# Homo sapiens TMED3, Transmembrane emp24 domain-containing protein 3 (entries 1 to 236 of 472)

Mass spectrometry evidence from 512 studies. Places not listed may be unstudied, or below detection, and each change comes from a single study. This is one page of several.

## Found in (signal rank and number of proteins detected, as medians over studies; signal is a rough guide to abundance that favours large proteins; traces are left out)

• prostate cancer organoids | rank 480 of 7100 (1 study)
• Merkel cell carcinoma xenograft tumor (Homo sapiens with Mus musculus) | rank 990 of 11000 (1 study)
• IMR-90 cells | rank 980 of 7500 (1 study)
• pancreatic tumor epithelium | rank 680 of 3200 (1 study)
• osteoblasts | rank 1000 of 7100 (1 study)
• OV231 cells | rank 1200 of 7200 (1 study)
• 3D bone model | rank 900 of 3300 (1 study)
• pancreas | rank 1100 of 4500 (5 studies, 1000 to 3400)
• bone marrow plasma cells | rank 1100 of 3900 (1 study)
• T47D cells | rank 1300 of 4700 (6 studies, 960 to 2700)
• KM12C cells | rank 1500 of 6800 (1 study)
• cultured adipocytes | rank 1400 of 6000 (1 study)
• AMO-1 cells | rank 1300 of 5300 (1 study)
• colorectal cancer organoids | rank 1500 of 6400 (1 study)
• stratum corneum | rank 1200 of 3500 (1 study)
• cardiac endothelial cells | rank 1800 of 8400 (1 study)
• 2-cell embryo | rank 1600 of 6100 (1 study)
• PEO1 cells | rank 1600 of 6300 (1 study)
• KM12SM cells | rank 1600 of 6700 (1 study)
• amnion | rank 940 of 2100 (1 study)
• enteroids | rank 1700 of 6300 (1 study)
• amniotic fluid cells | rank 1100 of 2700 (1 study)
• ML-2 cells | rank 1600 of 5800 (1 study)
• prostate tumor xenograft | rank 840 of 1500 (1 study)
• liver sinusoidal endothelial cells | rank 1800 of 6800 (1 study)
• blood outgrowth endothelial cells | rank 2000 of 8300 (1 study)
• Calu-3 cells | rank 1900 of 7400 (2 studies, 1800 to 2000)
• hepatic stellate cells | rank 1800 of 6400 (1 study)
• placenta barrier model | rank 1900 of 7000 (1 study)
• cultured cancer cells | rank 2100 of 8300 (1 study)
• pancreatic β-like cell spheroids | rank 1100 of 2400 (1 study)
• breast tumor | rank 1500 of 4600 (3 studies, 1400 to 1900)
• HT-29 cells | rank 2200 of 9100 (3 studies, 680 to 2400)
• pheochromocytoma cells | rank 1400 of 3600 (1 study)
• germinal vesicle oocytes | rank 1800 of 6000 (1 study)
• myotubes | rank 1700 of 4800 (1 study)
• platelets | rank 1500 of 3800 (2 studies, 1300 to 1600)
• cytotrophoblast progenitor cells | rank 1300 of 2900 (1 study)
• BT-474 cells | rank 2200 of 7700 (2 studies, 1900 to 2400)
• N/TERT-1 keratinocytes | rank 2100 of 6900 (1 study)
• patient-derived tumoroids | rank 2000 of 6600 (1 study)
• MCF-7 cells | rank 2000 of 6400 (21 studies, middle half 1600 to 2800)
• skin organoid epidermis | rank 2100 of 7100 (1 study)
• Calu-3 cells (Homo sapiens with Severe acute respiratory syndrome coronavirus 2) | rank 2200 of 7400 (4 studies, 1800 to 4500)
• bone marrow mesenchymal stem cells | rank 1900 of 5500 (2 studies, 1300 to 2500)
• low-grade serous ovarian cancer cells | rank 1500 of 3400 (1 study)
• brain endothelial cells | rank 2400 of 8500 (1 study)
• skin fibroblasts | rank 2000 of 5700 (3 studies, 1800 to 5800)
• NB4 cells | rank 2000 of 6000 (1 study)
• osteosarcoma cells | rank 2200 of 7100 (1 study)
• NCI-H660 cells | rank 2600 of 9500 (1 study)
• internal thoracic artery endothelial cells | rank 1500 of 3000 (1 study)
• lung endothelial cells | rank 2500 of 8500 (1 study)
• Ishikawa cells | rank 2200 of 6800 (1 study)
• HPAF-II cells | rank 1900 of 4900 (1 study)
• liver endothelial cells | rank 2500 of 8400 (1 study)
• THP-1 macrophages | rank 2000 of 5500 (3 studies, 1800 to 3000)
• pancreatic duct-like organoids | rank 2000 of 5200 (2 studies, 1300 to 2600)
• craniopharyngioma | rank 2000 of 5300 (1 study)
• ME-1 cells | rank 2100 of 5800 (1 study)
• exocrine pancreas parenchyma | rank 2100 of 5900 (1 study)
• OECM-1 cells | rank 2300 of 6700 (1 study)
• MCF7 and T47D cells | rank 2400 of 7400 (1 study)
• OV81.2 cells | rank 2400 of 7200 (1 study)
• differentiated neural progenitor cells | rank 2200 of 5900 (1 study)
• BE(2)-C cells | rank 2500 of 7400 (1 study)
• head and neck squamous cell carcinoma tumor | rank 2700 of 9200 (1 study)
• kidney endothelial cells | rank 2600 of 8500 (1 study)
• limbal epithelial stem cells | rank 1900 of 4100 (1 study)
• dermal fibroblasts | rank 2200 of 5700 (7 studies, 910 to 3000)
• skin | rank 1700 of 3400 (3 studies, 1200 to 1900)
• OVCAR-3 cells | rank 2700 of 8700 (2 studies, 1600 to 3800)
• pancreatic stroma | rank 1300 of 2000 (1 study)
• alveolar type 2 epithelial cells | rank 1500 of 2600 (1 study)
• SIG-M5 cells | rank 2300 of 5800 (1 study)
• metastatic pancreatic ductal adenocarcinoma tumor | rank 2500 of 7000 (1 study)
• Mono-Mac-6 cells | rank 2300 of 6000 (1 study)
• HEK293T cells (Homo sapiens with Severe acute respiratory syndrome coronavirus 2) | rank 2200 of 5200 (1 study)
• A549-ACE2 cells (Homo sapiens with Severe acute respiratory syndrome-related coronavirus) | rank 2300 of 5700 (1 study)
• HSC-6 cells | rank 1700 of 3200 (1 study)
• A549 cells (Homo sapiens with Influenza A virus) | rank 2800 of 8600 (3 studies, 2600 to 3800)
• MM6 cells | rank 2300 of 5900 (1 study)
• HaCaT cells | rank 2800 of 8400 (3 studies, 800 to 3800)
• valve interstitial cells | rank 2600 of 7600 (1 study)
• urine | rank 1400 of 2200 (2 studies, 1300 to 1500)
• CD4+ T cells | rank 2700 of 7700 (1 study)
• MV4-11 cells | rank 2400 of 6300 (6 studies, 1300 to 2700)
• MCF10A cells | rank 2600 of 7300 (4 studies, 2400 to 4400)
• MCF7-TR cells | rank 1700 of 3100 (1 study)
• exocrine pancreas | rank 2400 of 5800 (2 studies, 1700 to 3000)
• NCI-H23 cells | rank 2400 of 6100 (2 studies, 2000 to 2800)
• aortic endothelial cells | rank 2400 of 6100 (2 studies, 2300 to 2600)
• KG-1 cells | rank 2400 of 6000 (1 study)
• granulosa cells | rank 2100 of 4600 (3 studies, 2100 to 2200)
• keratinocytes | rank 2000 of 3900 (4 studies, 1600 to 2700)
• HL-60 cells | rank 2400 of 5500 (4 studies, 940 to 3300)
• iPSC-derived cardioids | rank 2100 of 4600 (1 study)
• TT cells | rank 2900 of 8100 (1 study)
• HCC1937 cells | rank 2000 of 4100 (1 study)
• A549-ACE2 cells | rank 2500 of 6000 (2 studies, 2300 to 2600)
• BJ fibroblasts | rank 1600 of 2500 (1 study)
• SCC61 cells | rank 1900 of 3300 (1 study)
• soleus muscle | rank 2500 of 5800 (1 study)
• sperm | rank 2300 of 5000 (4 studies, 2000 to 3100)
• MOLM-13 cells | rank 2500 of 5800 (3 studies, 810 to 3000)
• intestinal epithelial cell monolayers | rank 2400 of 5500 (1 study)
• CD4+ CAR-T cells | rank 2400 of 5100 (1 study)
• EOL-1 cells | rank 2500 of 5900 (1 study)
• honeycomb cyst airway | rank 2000 of 3500 (1 study)
• SK-MEL-28 cells | rank 3500 of 11000 (1 study)
• esophageal epithelium | rank 1700 of 2500 (1 study)
• Tig120 fibroblasts | rank 2000 of 3500 (1 study)
• LS180 cells | rank 3500 of 11000 (1 study)
• ovarian tumor | rank 2900 of 7300 (3 studies, 1900 to 3000)
• induced hepatocytes | rank 2600 of 5900 (1 study)
• blastocyst | rank 2600 of 5800 (1 study)
• OCI-AML3 cells | rank 2400 of 5200 (2 studies, 2000 to 2900)
• U937 cells | rank 2600 of 5800 (5 studies, 1800 to 5000)
• SK-OV-3 cells | rank 2400 of 4800 (1 study)
• Capan-2 cells | rank 2400 of 4900 (1 study)
• brain microvascular endothelial cells | rank 2400 of 4700 (4 studies, 2100 to 3500)
• lung microvascular endothelial cells | rank 2400 of 4600 (1 study)
• fibroblasts | rank 2600 of 5700 (4 studies, 1800 to 5300)
• trophectoderm-like cells | rank 3200 of 8600 (1 study)
• WI-38 cells | rank 1800 of 2500 (1 study)
• A549-hACE2 cells (Homo sapiens with Severe acute respiratory syndrome coronavirus 2) | rank 2900 of 6700 (1 study)
• A549-ACE2 cells (Homo sapiens with Severe acute respiratory syndrome coronavirus 2) | rank 2700 of 6000 (2 studies, 2600 to 2900)
• peripheral blood AML blasts | rank 2600 of 5500 (1 study)
• Kasumi-1 cells | rank 2500 of 5200 (2 studies, 2300 to 2800)
• esophagus | rank 2700 of 5800 (3 studies, 1100 to 3100)
• QH cells | rank 2100 of 3500 (1 study)
• pancreatic islets | rank 2400 of 4700 (1 study)
• MEG-01 cells | rank 3000 of 7300 (2 studies, 1900 to 4200)
• lung | rank 3300 of 8800 (3 studies, 1900 to 4400)
• intestinal organoid monolayers (Homo sapiens with microbial community) | rank 2800 of 6300 (1 study)
• meibomian gland carcinoma cells | rank 2200 of 3800 (1 study)
• WaGa cells (Homo sapiens with Merkel cell polyomavirus) | rank 2300 of 4000 (1 study)
• pancreatic tumor | rank 3300 of 8200 (2 studies, 3200 to 3300)
• OE33 cells | rank 2700 of 5500 (1 study)
• GSC456 glioblastoma stem cells | rank 3000 of 7000 (1 study)
• JSQ-3 cells | rank 2100 of 3300 (1 study)
• coronary artery endothelial cells | rank 2300 of 3900 (2 studies, 1800 to 2700)
• diffuse intrinsic pontine glioma cells | rank 2200 of 3800 (1 study)
• NB1 cells | rank 3300 of 8300 (2 studies, 3100 to 3600)
• nasal mucosa | rank 2300 of 4000 (1 study)
• organotypic epidermis | rank 3000 of 6700 (1 study)
• Caco-2 cells | rank 2500 of 4900 (4 studies, 1900 to 3400)
• CD8+ CAR-T cells | rank 2900 of 6400 (1 study)
• myoblasts (Homo sapiens with Zika virus) | rank 2100 of 3300 (1 study)
• HUVEC | rank 3000 of 6500 (5 studies, 1700 to 3700)
• OCI-AML2 cells | rank 2700 of 5200 (2 studies, 2600 to 2700)
• U1 cells (Homo sapiens with Human immunodeficiency virus 1) | rank 3000 of 6400 (1 study)
• SW1463 cells | rank 3400 of 8600 (1 study)
• bronchial epithelial cells | rank 2500 of 4600 (2 studies, 2300 to 2700)
• lung tumor | rank 3000 of 6600 (3 studies, 2800 to 3300)
• T-REx-293 cells | rank 3500 of 8900 (1 study)
• PL-21 cells | rank 2800 of 5700 (1 study)
• endothelial cells | rank 2500 of 4300 (1 study)
• PLB-985 cells | rank 2900 of 5900 (1 study)
• rectal cancer | rank 2400 of 4000 (1 study)
• gastric cancer cell lines | rank 3300 of 7500 (1 study)
• iPSC-derived midbrain progenitor cells | rank 3100 of 6700 (1 study)
• giant cell tumor of bone cells | rank 3200 of 7000 (1 study)
• THP-1 cells | rank 3000 of 6100 (8 studies, middle half 2600 to 3000)
• foreskin fibroblasts | rank 3200 of 7200 (1 study)
• Hs 578T cells | rank 2900 of 5800 (1 study)
• iPSC-derived astrocytes | rank 3200 of 6900 (2 studies, 2600 to 3800)
• jejunal mucosa | rank 3100 of 6400 (1 study)
• bronchial epithelial cells (Homo sapiens with Severe acute respiratory syndrome-related coronavirus) | rank 2800 of 5400 (1 study)
• articular chondrocytes | rank 3300 of 7200 (1 study)
• NCI-H1650 cells | rank 2200 of 3300 (1 study)
• prostate cancer cells | rank 3600 of 8400 (2 studies, 3500 to 3600)
• cerebral organoids | rank 3300 of 7200 (4 studies, 3100 to 4000)
• LNCaP cells | rank 3100 of 6100 (6 studies, 1800 to 3900)
• HAP1 cells | rank 3300 of 7200 (8 studies, middle half 3000 to 4300)
• A549-hACE2 cells | rank 3200 of 6700 (1 study)
• peripheral blood leukemia cells | rank 2900 of 5600 (3 studies)
• JHOC-5 cells | rank 3200 of 6900 (2 studies, 3200 to 3300)
• OCI-AML5 cells | rank 3000 of 5900 (1 study)
• hESC-derived organoids | rank 3300 of 7200 (1 study)
• blood neutrophils | rank 2800 of 5000 (1 study)
• bronchial epithelial cells (Homo sapiens with Severe acute respiratory syndrome coronavirus 2) | rank 2900 of 5400 (1 study)
• SU.86.86 cells | rank 3500 of 7900 (1 study)
• UT-7 cells | rank 3000 of 5900 (1 study)
• KG-1a cells | rank 3100 of 6000 (1 study)
• ovarian carcinoma | rank 2600 of 4400 (1 study)
• proximal tubular epithelial cells | rank 3200 of 6400 (1 study)
• mesenchymal stem cells | rank 2300 of 3300 (3 studies, 1700 to 3900)
• transplanted colon organoids | rank 2700 of 4700 (1 study)
• SK-N-BE(2)-C cells | rank 2800 of 4700 (1 study)
• Caco-2 cells (Homo sapiens with Severe acute respiratory syndrome coronavirus 2) | rank 3100 of 5900 (2 studies, 2800 to 3400)
• THP-1 cells (Homo sapiens with Semliki Forest virus) | rank 2800 of 4900 (1 study)
• SW48 cells | rank 2400 of 3400 (1 study)
• A549 cells | rank 3300 of 6700 (20 studies, middle half 2800 to 4000)
• acute myeloid leukemia cells | rank 2700 of 4300 (1 study)
• coronary artery smooth muscle cells | rank 2600 of 4000 (1 study)
• AML cells | rank 3300 of 6300 (2 studies)
• VCaP cells | rank 3300 of 6300 (2 studies, 1800 to 4700)
• NCI-H1568 cells | rank 3500 of 7200 (1 study)
• jejunal enteroids | rank 3400 of 6700 (1 study)
• lung adenocarcinoma cells | rank 3500 of 7100 (2 studies, 2500 to 4500)
• midbrain organoids | rank 3300 of 6300 (1 study)
• NCI-H2030 cells | rank 3100 of 5600 (2 studies, 2800 to 3400)
• cervical squamous cell carcinoma cells | rank 3300 of 6300 (1 study)
• MRC-5 cells | rank 3200 of 5900 (1 study)
• induced pluripotent stem cells | rank 3700 of 7800 (11 studies, middle half 3100 to 4000)
• colon mucosa | rank 2900 of 4900 (1 study)
• A673 cells | rank 3300 of 6300 (1 study)
• umbilical vein endothelial cells | rank 3300 of 6200 (2 studies, 2700 to 3900)
• iPSC-derived astrocytes (Homo sapiens with JC polyomavirus) | rank 3700 of 7600 (1 study)
• KGN cells | rank 2700 of 4100 (1 study)
• iPSC-derived endothelial cells | rank 3500 of 6700 (1 study)
• fibroblasts (Homo sapiens with Human betaherpesvirus 5) | rank 3500 of 6900 (1 study)
• SD-1 cells | rank 3200 of 5700 (1 study)
• MDA-MB-415 cells | rank 2700 of 4000 (1 study)
• SH-SY5Y cells | rank 3800 of 8000 (8 studies, middle half 3600 to 5000)
• bone marrow mesenchymal stromal cells | rank 3000 of 4800 (2 studies, 2600 to 3400)
• Huh7 cells (Homo sapiens with SARS coronavirus) | rank 3400 of 6500 (1 study)
• T cells | rank 3100 of 5100 (3 studies, 1300 to 3300)
• SK-BR-3 cells | rank 3200 of 5600 (1 study)
• EBC-1 cells | rank 3600 of 7100 (1 study)
• mobilized peripheral blood CD34+ cells | rank 3900 of 8300 (1 study)
• SUM159PT cells | rank 3300 of 5600 (3 studies, 2400 to 3400)
• U-87 MG cells | rank 3800 of 7400 (3 studies, 1300 to 4300)
• SET-2 cells | rank 3400 of 5900 (1 study)
• MRC-5 cells (Homo sapiens with Simian adenovirus Y25 with Severe acute respiratory syndrome coronavirus 2) | rank 3400 of 5900 (1 study)
• liver spheroids | rank 3400 of 5900 (1 study)
• MIA PaCa-2 cells | rank 3400 of 6000 (4 studies, 3000 to 5000)
• LM3 cells | rank 3200 of 5300 (1 study)
• HepG2 cells | rank 3800 of 7500 (8 studies, middle half 3300 to 4200)
• 22Rv1 cells | rank 3400 of 6000 (4 studies, 2000 to 4400)
• A549 cells (Homo sapiens with Influenza B virus) | rank 3200 of 5300 (1 study)
• A549 cells (Homo sapiens with Simian adenovirus Y25 with Severe acute respiratory syndrome coronavirus 2) | rank 3600 of 6400 (1 study)
• GP2d cells | rank 3500 of 6200 (1 study)
• astrocytes | rank 3300 of 5600 (1 study)
• colon | rank 3000 of 4400 (3 studies, 2400 to 4000)